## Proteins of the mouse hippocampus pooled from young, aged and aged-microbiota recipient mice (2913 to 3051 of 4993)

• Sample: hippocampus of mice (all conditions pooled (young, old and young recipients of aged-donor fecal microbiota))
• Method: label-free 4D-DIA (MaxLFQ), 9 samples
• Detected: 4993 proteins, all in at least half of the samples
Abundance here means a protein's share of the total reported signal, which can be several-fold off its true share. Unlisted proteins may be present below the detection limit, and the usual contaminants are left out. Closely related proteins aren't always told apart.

• Slc25a14 (Brain mitochondrial carrier protein 1) | 23 ppm
• Pla2g15 (Lysosomal phospholipase A and acyltransferase) | 23 ppm
• Gsta1/Gsta3 (Glutathione S-transferase A1) | 23 ppm
• Srrm1 (Serine/arginine repetitive matrix protein 1) | 23 ppm
• Arih1 (E3 ubiquitin-protein ligase ARIH1) | 23 ppm
• Bnip1 (Vesicle transport protein SEC20) | 23 ppm
• Irs2 (Insulin receptor substrate 2) | 23 ppm
• Ankmy2 (Ankyrin repeat and MYND domain-containing protein 2) | 23 ppm
• Rab11fip2 (Rab11 family-interacting protein 2) | 23 ppm
• C9orf72 (Guanine nucleotide exchange factor C9orf72 homolog) | 23 ppm
• Plppr3 (Phospholipid phosphatase-related protein type 3) | 23 ppm
• Aacs (Acetoacetyl-CoA synthetase) | 23 ppm
• Dcun1d3 (DCN1-like protein 3) | 23 ppm
• Epdr1 (Mammalian ependymin-related protein 1) | 23 ppm
• Capn1 (Calpain-1 catalytic subunit) | 23 ppm
• Edc4 (Enhancer of mRNA-decapping protein 4) | 23 ppm
• Spg7 (Mitochondrial inner membrane m-AAA protease component paraplegin) | 23 ppm
• Mdga1 (MAM domain-containing glycosylphosphatidylinositol anchor protein 1) | 23 ppm
• Lcp1 (Plastin-2) | 23 ppm
• Nt5m (5'(3')-deoxyribonucleotidase, mitochondrial) | 23 ppm
• Pnpt1 (Polyribonucleotide nucleotidyltransferase 1, mitochondrial) | 23 ppm
• Tmem63b (Mechanosensitive cation channel TMEM63B) | 23 ppm
• Ppox (Protoporphyrinogen oxidase) | 23 ppm
• Sestd1 (SEC14 domain and spectrin repeat-containing protein 1) | 23 ppm
• Tbk1 (Serine/threonine-protein kinase TBK1) | 23 ppm
• Sec23ip (SEC23-interacting protein) | 23 ppm
• Pip4p1 (Type 1 phosphatidylinositol 4,5-bisphosphate 4-phosphatase) | 23 ppm
• Ace (Angiotensin-converting enzyme) | 23 ppm
• Ppat (Amidophosphoribosyltransferase) | 23 ppm
• Klhdc7a (Kelch domain-containing protein 7A) | 23 ppm
• Raly (RNA-binding protein Raly) | 23 ppm
• Dnajc7 (DnaJ homolog subfamily C member 7) | 23 ppm
• Chmp7 (Charged multivesicular body protein 7) | 23 ppm
• Tmub1 (Transmembrane and ubiquitin-like domain-containing protein 1) | 23 ppm
• Snx16 (Sorting nexin-16) | 23 ppm
• Bcat2 (Branched-chain-amino-acid aminotransferase, mitochondrial) | 23 ppm
• Celf2 (CUGBP Elav-like family member 2) | 23 ppm
• Isca1 (Iron-sulfur cluster assembly 1 homolog, mitochondrial) | 23 ppm
• Top2b (DNA topoisomerase 2-beta) | 23 ppm
• Slc25a51 (Mitochondrial nicotinamide adenine dinucleotide transporter SLC25A51) | 23 ppm
• Plcg1 (1-phosphatidylinositol 4,5-bisphosphate phosphodiesterase gamma-1) | 23 ppm
• Erg28 (Ergosterol biosynthetic protein 28 homolog) | 23 ppm
• Pir (Pirin) | 23 ppm
• Nlgn1 (Neuroligin-1) | 23 ppm
• Polr2h (DNA-directed RNA polymerases I, II, and III subunit RPABC3) | 23 ppm
• Trappc11 (Trafficking protein particle complex subunit 11) | 23 ppm
• Eif3m (Eukaryotic translation initiation factor 3 subunit M) | 23 ppm
• Sf3a3 (Splicing factor 3A subunit 3) | 22 ppm
• Ubac1 (Ubiquitin-associated domain-containing protein 1) | 22 ppm
• Ech1 (Delta(3,5)-Delta(2,4)-dienoyl-CoA isomerase, mitochondrial) | 22 ppm
• Ctif (CBP80/20-dependent translation initiation factor) | 22 ppm
• Apip (Methylthioribulose-1-phosphate dehydratase) | 22 ppm
• Eipr1 (EARP and GARP complex-interacting protein 1) | 22 ppm
• Epb41 (Protein 4.1) | 22 ppm
• Ano3 (Anoctamin-3) | 22 ppm
• Derl1 (Derlin-1) | 22 ppm, detected in 8 of 9
• Slc22a23 (Solute carrier family 22 member 23) | 22 ppm
• Kcnb2 (Potassium voltage-gated channel subfamily B member 2) | 22 ppm
• Nlrx1 (NLR family member X1) | 22 ppm
• Enpp6 (Glycerophosphocholine cholinephosphodiesterase ENPP6) | 22 ppm
• Chat (Choline O-acetyltransferase) | 22 ppm
• Ctnna1 (Catenin alpha-1) | 22 ppm
• Smarca5 (SWI/SNF-related matrix-associated actin-dependent regulator of chromatin subfamily A member 5) | 22 ppm
• Ecpas (Proteasome adapter and scaffold protein ECM29) | 22 ppm
• Poldip2 (Polymerase delta-interacting protein 2) | 22 ppm
• Plxna2 (Plexin-A2) | 22 ppm
• Dcaf8 (DDB1- and CUL4-associated factor 8) | 22 ppm
• Gucy1a1 (Guanylate cyclase soluble subunit alpha-1) | 22 ppm
• Gale (UDP-glucose 4-epimerase) | 22 ppm
• Taok2 (Serine/threonine-protein kinase TAO2) | 22 ppm
• Jph3 (Junctophilin-3) | 22 ppm
• Prpf31 (U4/U6 small nuclear ribonucleoprotein Prp31) | 22 ppm
• Ntng2 (Netrin-G2) | 22 ppm
• Enpp2 (Autotaxin) | 22 ppm
• Hdac4 (Histone deacetylase 4) | 22 ppm
• Mrps5 (Small ribosomal subunit protein uS5m) | 22 ppm
• Cspg4 (Chondroitin sulfate proteoglycan 4) | 22 ppm
• Ktn1 (Kinectin) | 22 ppm
• Cd38 (ADP-ribosyl cyclase/cyclic ADP-ribose hydrolase 1) | 22 ppm
• Mrps2 (Small ribosomal subunit protein uS2m) | 22 ppm
• Cox5a (Cytochrome c oxidase subunit 5A, mitochondrial) | 22 ppm
• Naa80 (N-alpha-acetyltransferase 80) | 22 ppm
• Vldlr (Very low-density lipoprotein receptor) | 22 ppm
• Rps6ka5 (Ribosomal protein S6 kinase alpha-5) | 22 ppm
• Calcoco1 (Calcium-binding and coiled-coil domain-containing protein 1) | 22 ppm
• Mtmr7 (Phosphatidylinositol-3-phosphate phosphatase MTMR7) | 22 ppm
• Uap1 (UDP-N-acetylhexosamine pyrophosphorylase) | 22 ppm
• Rps5 (Small ribosomal subunit protein uS7) | 22 ppm
• Arfgap2 (ADP-ribosylation factor GTPase-activating protein 2) | 22 ppm
• Ubr1 (E3 ubiquitin-protein ligase UBR1) | 22 ppm
• Ntng1 (Netrin-G1) | 22 ppm
• Rmnd1 (Required for meiotic nuclear division protein 1 homolog) | 22 ppm
• Xpo5 (Exportin-5) | 22 ppm
• Cuedc2 (CUE domain-containing protein 2) | 22 ppm
• Akap10 (A-kinase anchor protein 10, mitochondrial) | 22 ppm
• Cherp (Calcium homeostasis endoplasmic reticulum protein) | 22 ppm
• Dennd10 (DENN domain-containing protein 10) | 22 ppm
• Tspan9 (Tetraspanin-9) | 22 ppm
• Porcn (Protein-serine O-palmitoleoyltransferase porcupine) | 22 ppm
• Pcdhb6 (Protocadherin beta-6) | 22 ppm
• Armc6 (Armadillo repeat-containing protein 6) | 22 ppm
• Thtpa (Thiamine-triphosphatase) | 22 ppm
• Itgav (Integrin alpha-V) | 22 ppm
• Slc25a10 (Mitochondrial dicarboxylate carrier) | 22 ppm
• Josd2 (Josephin-2) | 22 ppm
• Dhrs4 (Dehydrogenase/reductase SDR family member 4) | 22 ppm
• Tmod1 (Tropomodulin-1) | 22 ppm
• Prkag1 (5'-AMP-activated protein kinase subunit gamma-1) | 22 ppm
• Map3k5 (Mitogen-activated protein kinase kinase kinase 5) | 22 ppm
• Atg5 (Autophagy protein 5) | 22 ppm
• Sun1 (SUN domain-containing protein 1) | 22 ppm
• Brcc3 (Lys-63-specific deubiquitinase BRCC36) | 22 ppm
• Dap3 (Small ribosomal subunit protein mS29) | 22 ppm
• Sugp2 (SURP and G-patch domain-containing protein 2) | 22 ppm
• Pla2g7 (Platelet-activating factor acetylhydrolase) | 22 ppm
• Ugt8 (2-hydroxyacylsphingosine 1-beta-galactosyltransferase) | 21 ppm
• Hecw2 (E3 ubiquitin-protein ligase HECW2) | 21 ppm
• Preb (Guanine nucleotide-exchange factor SEC12) | 21 ppm
• Zdhhc17 (Palmitoyltransferase ZDHHC17) | 21 ppm
• Mta2 (Metastasis-associated protein MTA2) | 21 ppm
• Cbr4 (3-oxoacyl-[acyl-carrier-protein] reductase) | 21 ppm
• Scrn2 (Secernin-2) | 21 ppm
• Cd44 (CD44 antigen) | 21 ppm
• Adcyap1r1 (Pituitary adenylate cyclase-activating polypeptide type I receptor) | 21 ppm
• Tamm41 (Phosphatidate cytidylyltransferase, mitochondrial) | 21 ppm
• Brinp2 (BMP/retinoic acid-inducible neural-specific protein 2) | 21 ppm
• Cnnm1 (Metal transporter CNNM1) | 21 ppm
• Max (Protein max) | 21 ppm
• Top1 (DNA topoisomerase 1) | 21 ppm
• Usp11 (Ubiquitin carboxyl-terminal hydrolase 11) | 21 ppm
• Vps41 (Vacuolar protein sorting-associated protein 41 homolog) | 21 ppm
• Dhdh (Trans-1,2-dihydrobenzene-1,2-diol dehydrogenase) | 21 ppm
• Ctsz (Cathepsin Z) | 21 ppm
• Sntb1 (Beta-1-syntrophin) | 21 ppm
• Anxa4 (Annexin A4) | 21 ppm
• Zmym3 (Zinc finger MYM-type protein 3) | 21 ppm
• Rmnd5a (E3 ubiquitin-protein ligase RMND5A) | 21 ppm
• Hccs (Holocytochrome c-type synthase) | 21 ppm
• Acp2 (Lysosomal acid phosphatase) | 21 ppm